== Mus musculus Zgpat, Zinc finger CCCH-type with G patch domain-containing protein [Q8VDM1] ==

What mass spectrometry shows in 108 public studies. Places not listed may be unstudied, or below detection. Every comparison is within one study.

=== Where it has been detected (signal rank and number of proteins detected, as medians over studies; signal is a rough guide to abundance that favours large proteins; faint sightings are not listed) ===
naive CD8+ T cells; rank 1800 of 4700 (2 studies, 1700 to 1900)
KP-1 cells; rank 1700 of 3600 (1 study)
spinal cord macrophages; rank 2700 of 8400 (1 study)
testis; rank 3000 of 9600 (2 studies, 1100 to 4900)
spleen; rank 3200 of 8300 (3 studies, 1600 to 5400)
bone marrow inflammatory monocytes; rank 2900 of 6700 (1 study)
activated CD4+ T cells; rank 2500 of 4600 (2 studies, 2100 to 2900)
spleen T cells; rank 2200 of 3300 (1 study)
naive CD4+ T cells; rank 2400 of 4200 (2 studies, 2300 to 2600)
spermatogonia; rank 2900 of 5900 (2 studies, 2500 to 3300)
hepatoma cells; rank 3500 of 8600 (1 study)
natural killer cells; rank 2600 of 4600 (1 study)
embryonic cerebral cortex; rank 3100 of 6200 (2 studies, 3000 to 3100)
embryonic stem cells; rank 3200 of 6400 (5 studies, 2400 to 4700)
round spermatids; rank 3400 of 7000 (1 study)
spleen B cells; rank 3200 of 5900 (2 studies, 3100 to 3200)
KPK cells; rank 2500 of 3700 (1 study)
spermatocytes; rank 3500 of 7000 (1 study)
thymus; rank 3800 of 8000 (1 study)
Pfa1 cells; rank 2700 of 4100 (1 study)
B cells; rank 3600 of 6800 (2 studies, 3400 to 3900)
retina; rank 3600 of 6500 (4 studies, 2000 to 4800)
neocortex; rank 3200 of 5100 (1 study)
kidney; rank 3200 of 5100 (3 studies, 3200 to 6900)
CD8+ T cells; rank 3800 of 6900 (8 studies, middle half 3500 to 4400)
microglia; rank 3900 of 7200 (4 studies, 2600 to 6100)
lung adenocarcinoma cells; rank 3500 of 5500 (1 study)
T cells; rank 3800 of 6800 (2 studies, 3400 to 4200)
liver; rank 4000 of 7300 (4 studies, 2600 to 7400)
forebrain excitatory neurons; rank 3200 of 4700 (1 study)
marginal zone B cells; rank 3300 of 4900 (1 study)
splenic marginal zone B cells; rank 3300 of 4900 (1 study)
CD4+ T cells; rank 4000 of 7100 (5 studies, 3000 to 5400)
blood progenitor cells; rank 4400 of 8300 (1 study)
Th2 cells; rank 4100 of 7200 (1 study)
pancreatic cancer cells; rank 4100 of 7100 (1 study)
mast cells; rank 4000 of 6600 (1 study)
embryo head; rank 4200 of 7400 (1 study)
podocytes; rank 4200 of 7400 (1 study)
B16-F10 cells; rank 4200 of 7400 (1 study)
activated B cells; rank 4400 of 7800 (2 studies, 4100 to 4700)
cytotoxic T cells; rank 4000 of 6300 (2 studies)
hepatocytes; rank 4300 of 7100 (2 studies, 3800 to 4800)
pluripotent stem cells; rank 4300 of 7000 (1 study)
IMG microglial cells; rank 4600 of 8100 (1 study)
B16 cells; rank 3900 of 5600 (1 study)
muscle stem cells; rank 4300 of 6900 (1 study)
ML-1 cells; rank 4400 of 7000 (1 study)
BV-2 cells; rank 4400 of 7100 (2 studies, 3400 to 5500)
lung; rank 4100 of 6300 (1 study)
anterior presomitic mesoderm; rank 4600 of 7500 (1 study)
lymph node T cells; rank 4500 of 7000 (1 study)
colon epithelial cells; rank 4600 of 7300 (2 studies, 4400 to 4800)
pancreatic islets; rank 5000 of 8500 (2 studies, 4900 to 5100)
somites; rank 4800 of 7500 (1 study)
cortical neurons; rank 4600 of 7000 (2 studies, 3400 to 5800)
bone marrow-derived macrophages; rank 4700 of 7200 (2 studies, 4300 to 5100)
NIH-3T3 cells; rank 4600 of 6800 (1 study)
embryonic fibroblasts; rank 4800 of 6900 (5 studies, 3800 to 5900)
forebrain; rank 5000 of 7600 (1 study)
posterior presomitic mesoderm; rank 5000 of 7400 (1 study)
pancreas; rank 5200 of 7900 (1 study)

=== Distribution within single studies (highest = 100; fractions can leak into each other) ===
microglia 100, BV-2 cells 33, cultured microglia 6
fractions of neural stem cells: cytosol 100, whole 63, nucleus 45

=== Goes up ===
activated vs naive, in primary B cells from mouse lymph nodes: 1.8-fold (n=3)
Acly shRNA knockdown vs control, in mouse C3H10T1/2 cells: 1.8-fold (n=3)
ZNG1 mutant vs wild type, both with Beng50, in cultured mouse cells with mutant ZNG1 vs cultured mouse cells with wild-type ZNG1: 1.8-fold (n=4)
120 h vs 0 h, in mouse embryonic stem cell-derived gastruloids: 1.6-fold (n=3)
young plasma sEV injection vs PBS injection, in kidney of 21-month-old male C57BL/6J mice: 1.3-fold (n=4)
osmotic stress (sucrose 450 mosm/L, 24 h) vs control medium, both mock transfected, in mouse embryonic fibroblast (MEF) cells: 1.7-fold (n=5)

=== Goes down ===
Myc knockout vs control, in splenic follicular B cells from mice, sorted and activated in culture with anti-IgM and IL-4 for 24 h: 1.7-fold (n=3)
TLR9 ligand added vs none, in Rock1 knockout B cells stimulated with anti-IgM and anti-CD40, in splenic CD23+ B cells from mice, purified and stimulated in vitro: 1.3-fold (n=4)
CD3/CD28 stimulation for 48 h vs not stimulated, Foxk1 knockout, in CD8+ T cells from wild-type mice: 2.1-fold (n=4)
72 h of epiblast-like cell induction vs untreated, in mouse embryonic stem cells (E14TG2a) differentiated towards epiblast-like cells: 1.7-fold (n=4)
4 weeks vs 1 week of age, in kidney of C57BL/6J mice: 2-fold (n=10)
beta-cell Vps41 knockout vs floxed control, in pancreatic islets of female mice: 2-fold (n=3)
24 h 2D culture of primary hepatocytes vs whole liver, in primary hepatocytes isolated from liver of adult male C57BL/6NTac mice and 2D-cultured vs liver of adult male C57BL/6NTac mice: 2.7-fold (n=8)
IFN-γ activation vs resting, in phagosomes isolated from RAW264.7 mouse macrophages: quantified only in resting (n=3)

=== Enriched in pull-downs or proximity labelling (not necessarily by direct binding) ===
HA-IKZF1 wild-type pull-down vs control cells pull-down, in anti-HA pull-downs from mouse B3 pre-B cells: 18-fold (n=3)
poly(A:U) vs poly(U), in nucleic acid affinity pull-downs from lysates of mouse RAW 264.7 macrophages: 13-fold (n=4)

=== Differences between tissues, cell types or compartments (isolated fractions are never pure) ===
GFP-positive interneurons vs GFP-negative cells, both sham, in Mus musculus: 9.8-fold higher (n=6)
kidney vs liver, ZT7, in Mus musculus nuclear extract: 1.6-fold higher (n=3)
nucleus vs cytosol, in mouse neural stem cells: 2.3-fold lower (n=4)

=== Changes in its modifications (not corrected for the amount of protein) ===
S353 phosphorylation (Q8VDM1): pilocarpine-induced status epilepticus vs mock treatment, both 4 h after, diazepam given to both, in hippocampus of adult male C57BL/6N mice: 1.3-fold lower (n=4)
S70 phosphorylation (Q8VDM1): etoposide (0.5 µM, 4 h) vs untreated, in mouse embryonic stem cells grown in SILAC medium: 1.8-fold higher (n=2)
T416 phosphorylation (Q8VDM1): HBSS starvation (1 h) vs fed DMEM, in ULK1-re-expressing cells, in ULK1/ULK2 double knockout mouse embryonic fibroblasts: 3.5-fold higher (n=5)